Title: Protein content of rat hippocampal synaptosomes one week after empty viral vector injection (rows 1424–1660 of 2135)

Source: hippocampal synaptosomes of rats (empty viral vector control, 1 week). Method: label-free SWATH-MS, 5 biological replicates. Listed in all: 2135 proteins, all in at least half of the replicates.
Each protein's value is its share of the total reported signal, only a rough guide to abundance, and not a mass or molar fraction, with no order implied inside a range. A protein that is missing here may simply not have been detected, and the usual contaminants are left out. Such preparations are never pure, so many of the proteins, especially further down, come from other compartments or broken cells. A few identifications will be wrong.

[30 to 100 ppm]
6430548M08Rikl – RIKEN cDNA 6430548M08 gene like [D4A3C2]
A0A0G2JYN7
A0A0G2K093
A0A0G2K1U9
A0A0G2K774
A0A0G2K9N0
Abcb10 – ATP-binding cassette sub-family B member 10, mitochondrial [Q5FVL8]
Abcb7 – Iron-sulfur clusters transporter ABCB7, mitochondrial [Q704E8]
Abhd10 – Palmitoyl-protein thioesterase ABHD10, mitochondrial [Q5I0K5]
Acads – Short-chain specific acyl-CoA dehydrogenase, mitochondrial [Q6IMX3]
Acsf3 – Acyl-CoA synthetase family member 3 [D3ZUX7]
Acsl3 – Fatty acid CoA ligase Acsl3 [Q63151]
Adap1 – ArfGAP with dual PH domains 1 [O88768]
Adss2 – Adenylosuccinate synthetase isozyme 2 [D4AEP0]
Agpat4 – 1-acyl-sn-glycerol-3-phosphate acyltransferase delta [Q924S1]
Aifm3 – Apoptosis-inducing factor 3 [D3ZF03]
Akr1b10 – aldose reductase [Q6AY99]
Ap3s2 – Adaptor related protein complex 3 subunit sigma 2 [F1LVM4]
Aprt – Adenine phosphoribosyltransferase [P36972]
Arf4 – ADP-ribosylation factor 4 [P61751]
Arhgef9 – Rho guanine nucleotide exchange factor 9 [Q9QX73]
Atp2b2 – Plasma membrane calcium-transporting ATPase 2 [P11506]
B0BMX3
B5DFI3
Bckdha – 2-oxoisovalerate dehydrogenase subunit alpha [F7EV94]
Bri3bp – Bri3 binding protein [Q5U3Z5]
Brsk2 – Serine/threonine-protein kinase BRSK2 [D3ZML2]
Btbd17 – BTB domain containing 17 [D4A8L9]
Btbd8 – BTB/POZ domain-containing protein 8 [D4A0X3]
Cacnb3 – Voltage-dependent L-type calcium channel subunit beta-3 [P54287]
Calcoco1 – Calcium-binding and coiled-coil domain-containing protein 1 [A0A0G2K0S1]
Capza1 – F-actin-capping protein subunit alpha-1 [B2GUZ5]
Cars2 – Probable cysteine--tRNA ligase, mitochondrial [B2GV57]
Cbs – Cystathionine beta-synthase [P32232]
Ccdc92 – Coiled-coil domain containing 92 [D3ZBX9]
Chl1 – Neural cell adhesion molecule L1-like protein [M0RC17]
Clcn6 – Chloride channel protein [D4A3H5]
Clip2 – CAP-GLY domain containing linker protein 2 [G3V949]
Cmas – N-acylneuraminate cytidylyltransferase [Q5M963]
Cntfr – Ciliary neurotrophic factor receptor subunit alpha [M0R9L2]
Copz1 – Coatomer subunit zeta [D4A8T3]
Coq6 – Ubiquinone biosynthesis monooxygenase COQ6, mitochondrial [Q68FU7]
Cp – Ceruloplasmin [G3V7K3]
Cpne1 – Copine-1 [D4A1R8]
Cpne2 – Copine-2 [F1M1L9]
Cpq – Carboxypeptidase Q [Q6IRK9]
Cpt1c – Palmitoyl thioesterase CPT1C [F1LN46]
Crtac1 – Cartilage acidic protein 1 [F1LQP7]
Ctnnd1 – Catenin delta 1 [D3ZZZ9]
Ctsb – Cathepsin B [Q6IN22]
Cul1 – Cullin-1 [B1WBY1]
Cyb5a – Cytochrome b5 [P00173]
D3ZEV8
D3ZT16
D3ZZM9
Dcakd – Dephospho-CoA kinase domain-containing protein [Q6AY55]
Dctn4 – Dynactin subunit 4 [Q9QUR2]
Ddx5 – Probable ATP-dependent RNA helicase DDX5 [Q6AYI1]
Dgki – Diacylglycerol kinase iota [F1MAB7]
Dhodh – Dihydroorotate dehydrogenase (quinone), mitochondrial [Q63707]
Dhtkd1 – 2-oxoadipate dehydrogenase complex component E1 [Q4KLP0]
Dnajb6 – DnaJ homolog subfamily B member 6 [Q6AYU3]
Dpp10 – Inactive dipeptidyl peptidase 10 [Q6Q629]
Dpp7 – Dipeptidyl peptidase 2 [Q9EPB1]
Dtd1 – D-aminoacyl-tRNA deacylase [B0K014]
Ech1 – Delta(3,5)-Delta(2,4)-dienoyl-CoA isomerase, mitochondrial [Q62651]
Eif3d – Eukaryotic translation initiation factor 3 subunit D [Q6AYK8]
Eif4b – Eukaryotic translation initiation factor 4B [Q5RKG9]
Eif5 – Eukaryotic translation initiation factor 5 [Q07205]
Elp3 – Elongator complex protein 3 [D4ACM1]
Enoph1 – Enolase-phosphatase E1 [Q5PPH0]
Epn2 – Epsin 2 [Q505I9]
Erlin2 – Erlin-2 [B5DEH2]
Etl4 – Enhancer trap locus 4 [M0R5H1]
Exoc6b – Exocyst complex component [A0A0G2JYR1]
F1LRA1
Fahd1 – Oxaloacetate tautomerase FAHD1, mitochondrial [Q6AYQ8]
Farsa – Phenylalanine--tRNA ligase alpha subunit [Q505J8]
Fbxo41 – F-box only protein 41 [D3ZT20]
Fga – Fibrinogen alpha chain [Q7TQ70]
Fgf12 – Fibroblast growth factor 12 [P61150]
Fgg – Fibrinogen gamma chain [P02680]
Fkbp4 – Peptidyl-prolyl cis-trans isomerase FKBP4 [Q9QVC8]
Fn3krp – protein-ribulosamine 3-kinase [B2RYN1]
Frrs1l – DOMON domain-containing protein FRRS1L [D3ZE85]
Fv1 – Friend virus susceptibility 1 [F1LMA5]
Fyn – Tyrosine-protein kinase Fyn [Q62844]
G3V7Q3
Gad1 – Glutamate decarboxylase 1 [P18088]
Gars1 – Glycine--tRNA ligase [Q5I0G4]
Gart – Trifunctional purine biosynthetic protein adenosine-3 [G3V918]
Gde1 – Glycerophosphodiester phosphodiesterase 1 [Q9JL55]
Gipc1 – PDZ domain-containing protein GIPC1 [Q9Z254]
Gnb4 – Guanine nucleotide-binding protein subunit beta-4 [O35353]
Gria3 – Glutamate receptor 3 [P19492]
Grk2 – Beta-adrenergic receptor kinase 1 [P26817]
Hdhd2 – Haloacid dehalogenase-like hydrolase domain-containing protein 2 [Q6AYR6]
Hebp1 – Heme-binding protein 1 [B4F7C7]
Hip1r – Huntingtin interacting protein 1 related [F1LML7]
Hmgcl – Hydroxymethylglutaryl-CoA lyase, mitochondrial [P97519]
Hmgcs1 – Hydroxymethylglutaryl-CoA synthase, cytoplasmic [P17425]
Hnrnpa1 – Heterogeneous nuclear ribonucleoprotein A1 [Q6P6G9]
Hnrnpa3 – Heterogeneous nuclear ribonucleoprotein A3 [Q6URK4]
Hnrnpm – Heterogeneous nuclear ribonucleoprotein M [F1M3D3]
Hp – Haptoglobin [A0A0H2UHM3]
Hpx – Hemopexin [P20059]
Iars1 – Isoleucine--tRNA ligase, cytoplasmic [F1LS86]
Igh-1a – Ig gamma-2B chain C region [P20761]
Ighm – Immunoglobulin heavy constant epsilon [F1LPW0]
Inpp5j – Phosphatidylinositol 4,5-bisphosphate 5-phosphatase A [Q9JMC1]
Iqsec2 – IQ motif and Sec7 domain ArfGEF 2 [A0A0G2JZX5]
Iqsec3 – IQ motif and Sec7 domain ArfGEF 3 [F1LPA3]
Ist1 – IST1 homolog [Q568Z6]
Itgav – Integrin alpha-V [A0A0G2JVZ6]
Itpa – Inosine triphosphate pyrophosphatase [D3ZW55]
Jup – Junction plakoglobin [Q6P0K8]
Kalrn – Kalirin [P97924]
Kif21a – Kinesin-like protein KIF21A [D3ZYN2]
Kif5b – Kinesin-1 heavy chain [Q2PQA9]
L2hgdh – L-2-hydroxyglutarate dehydrogenase, mitochondrial [D3ZVS2]
Lamtor1 – Ragulator complex protein LAMTOR1 [Q6P791]
Lars1 – Leucine--tRNA ligase, cytoplasmic [Q5PPJ6]
Letmd1 – LETM1 domain containing 1 [G3V996]
Lgalsl – Galectin [B4F7A3]
Lin7a – Protein lin-7 homolog [M0R7K1]
Lin7c – Protein lin-7 homolog C [Q792I0]
Lnpk – Endoplasmic reticulum junction formation protein lunapark [A0JN29]
Lrrtm1 – Leucine-rich repeat transmembrane neuronal protein 1 [D4A6D8]
Lynx1 – Ly-6/neurotoxin-like protein 1 [D4A6F2]
M0R8C1
Map7d2 – MAP7 domain-containing protein 2 [D4A4L4]
Mlc1 – Modulator of VRAC current 1 [D4ABB2]
Mlf2 – Myeloid leukemia factor 2 [D3ZPN3]
Mt-nd2 – NADH-ubiquinone oxidoreductase chain 2 [P11662]
Myh9 – Myosin-9 [G3V6P7]
Myo18a – Myosin XVIIIa [A0A0G2JY08]
Nat8l – N-acetylaspartate synthetase [D3ZVU9]
Naxd – ATP-dependent (S)-NAD(P)H-hydrate dehydratase [D3ZLK9]
Ncstn – Nicastrin [Q8CGU6]
Ndufaf2 – NADH:ubiquinone oxidoreductase complex assembly factor 2 [A0A0G2JZF6]
Nedd4 – E3 ubiquitin-protein ligase [A0A0G2K8P3]
Nipsnap3b – Nipsnap homolog 3A (C. elegans) [Q5M949]
Nit2 – Omega-amidase NIT2 [Q497B0]
Nlgn2 – Neuroligin-2 [F1LQ41]
Nrp2 – Neuropilin-2 [O35276]
Ntrk2 – Tyrosine-protein kinase receptor [A0A0G2K5X6]
Ntrk3 – NT-3 growth factor receptor [Q03351]
Nudt3 – Diphosphoinositol polyphosphate phosphohydrolase 1 [Q566C7]
Opalin – Opalin [Q56A26]
Paics – Bifunctional phosphoribosylaminoimidazole carboxylase/phosphoribosylaminoimidazole succinocarboxamide synthetase [P51583]
Pak1 – Serine/threonine-protein kinase PAK 1 [P35465]
Pam – Peptidylglycine alpha-amidating monooxygenase [P14925]
Pdcd10 – Programmed cell death protein 10 [Q6NX65]
Pde1a – Phosphodiesterase [A0A0G2K2K1]
Pde1b – Dual specificity calcium/calmodulin-dependent 3',5'-cyclic nucleotide phosphodiesterase 1B [Q01066]
Pdp1 – [Pyruvate dehydrogenase [acetyl-transferring]]-phosphatase 1, mitochondrial [O88483]
Pgap1 – GPI inositol-deacylase [Q765A7]
Phyhipl – Phytanoyl-CoA hydroxylase-interacting protein-like [Q6AYN4]
Pip4k2a – Phosphatidylinositol 5-phosphate 4-kinase type-2 alpha [Q9R0I8]
Plec – Plectin [Q6S3A0]
Plxnb2 – Plexin B2 [D3ZQ57]
Poldip2 – Polymerase delta-interacting protein 2 [E9PT51]
Ppp1r21 – Protein phosphatase 1 regulatory subunit 21 [F1LYZ8]
Ppp2cal1 – Serine/threonine-protein phosphatase [A0A0G2JYA4]
Pptc7 – Protein phosphatase [D4A520]
Prepl – Prolyl endopeptidase [D3ZZ32]
Prune2 – Protein prune homolog 2 [Q5BJR4]
Psma3 – Proteasome subunit alpha type-3 [P18422]
Psmb6l1 – Proteasome subunit beta [A0A0G2JSL0]
Ptprg – Receptor-type tyrosine-protein phosphatase gamma [F1LP13]
Pycr2 – Pyrroline-5-carboxylate reductase 2 [Q6AY23]
Pyroxd2 – Pyridine nucleotide-disulfide oxidoreductase domain-containing protein 2 [Q68FT3]
Q5XIG9
Q5XIN4
Q642A9
Q9QX81
Rab23 – Ras-related protein Rab-23 [D3ZRM5]
Rab9b – small monomeric GTPase [D3ZP15]
Rabggta – Geranylgeranyl transferase type-2 subunit alpha [Q08602]
Rap2c – Ras-related protein Rap-2 [D3ZK56]
Rasgrf2 – Ras-specific guanine nucleotide-releasing factor 2 [Q99JE4]
Rcn2 – Reticulocalbin-2 [Q62703]
Rdx – Radixin [E9PT65]
Rexo2 – Oligoribonuclease, mitochondrial [Q5U1X1]
Rida – 2-iminobutanoate/2-iminopropanoate deaminase [P52759]
Ripor2 – Rho family-interacting cell polarization regulator 2 [Q7TP54]
Rmdn1 – Regulator of microtubule dynamics protein 1 [Q4G069]
Sacm1l – Phosphatidylinositol-3-phosphatase SAC1 [Q9ES21]
Sarm1 – NAD(+) hydrolase SARM1 [D3ZUM2]
Scamp3 – Secretory carrier-associated membrane protein [E9PTW1]
Scn2a – Sodium channel protein type 2 subunit alpha [P04775]
Scp2 – Sterol carrier protein 2 [F1LQ55]
Sdr39u1 – Short chain dehydrogenase/reductase family 39U, member 1 [D3ZYY0]
Sec14l2 – SEC14-like 2 (S. cerevisiae) [Q5EBD0]
Sel1l – SEL1L adaptor subunit of SYVN1 ubiquitin ligase [G3V9D3]
Sh3kbp1 – SH3 domain-containing kinase-binding protein 1 [A0A0H2UHD8]
Skic2 – SKI2 subunit of superkiller complex [A0A0G2QC02]
Skic3 – SKI3 subunit of superkiller complex [D3ZL50]
Slc15a2 – Solute carrier family 15 member 2 [A0A0H2UHA7]
Slc25a27 – Mitochondrial uncoupling protein 4 [Q6R5J6]
Slc44a1 – Choline transporter-like protein [A0A0G2K7R8]
Slc7a14 – Solute carrier family 7, member 14 [A0A0G2K1G8]
Slc9a6 – Sodium/hydrogen exchanger 6 [D3ZJ86]
Snx1 – Sorting nexin-1 [Q99N27]
Spryd4 – SPRY domain-containing protein 4 [Q4FZT8]
Srm – Spermidine synthase [Q99MI5]
Srp68 – Signal recognition particle subunit SRP68 [B2RYI2]
Stam – Signal transducing adaptor molecule [B5DF55]
Strap – Serine-threonine kinase receptor-associated protein [Q5XIG8]
Stt3a – Dolichyl-diphosphooligosaccharide--protein glycosyltransferase subunit STT3A [B4F7C9]
Stt3b – Dolichyl-diphosphooligosaccharide--protein glycosyltransferase subunit STT3B [B2RYD7]
Stx8 – Syntaxin-8 [Q9Z2Q7]
Suclg2 – Succinate--CoA ligase [GDP-forming] subunit beta, mitochondrial [F1LPV8]
Syn3 – Synapsin-3 [A0A096MIT7]
Taldo1 – Transaldolase [Q9EQS0]
Taok1 – non-specific serine/threonine protein kinase [F1M9G6]
Tbrg4 – FAST kinase domain-containing protein 4 [Q5M9G9]
Tecpr1 – Tectonin beta-propeller repeat-containing protein 1 [Q3ZBA0]
Tmed10 – Transmembrane emp24 domain-containing protein 10 [Q63584]
Tmed7 – Transmembrane emp24 domain-containing protein 7 [D3ZTX0]
Tmem132b – Transmembrane protein 132B [A0A0G2K3D9]
Tmt1a – Thiol methyltransferase 1A [Q3KRE2]
Tomm40l – Mitochondrial import receptor subunit TOM40B [A4F267]
Tp53i11 – Tumor protein p53-inducible protein 11 [B3DMA0]
Tpt1 – Translationally-controlled tumor protein [P63029]
Ttyh3 – Protein tweety homolog [D4A383]
Tusc3 – Tumor suppressor candidate 3 [Q6AY49]
Txnrd1 – Thioredoxin reductase 1, cytoplasmic [R9PXU4]
Ube2d2 – Ubiquitin-conjugating enzyme E2 D2 [P62839]
Ube2k – Ubiquitin-conjugating enzyme E2K [D3ZXS8]
Vac14 – Protein VAC14 homolog [Q80W92]
Vamp7 – Vesicle-associated membrane protein 7 [Q9JHW5]
Vcpip1 – Deubiquitinating protein VCPIP1 [Q8CF97]
Vps29 – Vacuolar protein sorting-associated protein 29 [A0A0G2JTS3]
Wdfy3 – WD repeat and FYVE domain-containing protein 3 [A0A0G2K9M4]
Xpo1 – Exportin-1 [Q80U96]
Yars1 – Tyrosyl-tRNA synthetase 1 [A0A0H2UHG0]